# EGM_10905, Translocation protein SEC62 in Macaca fascicularis

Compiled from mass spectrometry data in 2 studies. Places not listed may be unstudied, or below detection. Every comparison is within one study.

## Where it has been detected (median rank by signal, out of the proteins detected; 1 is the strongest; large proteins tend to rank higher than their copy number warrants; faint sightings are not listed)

* liver  rank 1600 of 4300 (1 study)
* spinal cord  rank 1900 of 5200 (1 study)
* cerebral cortex  rank 2400 of 5300 (1 study)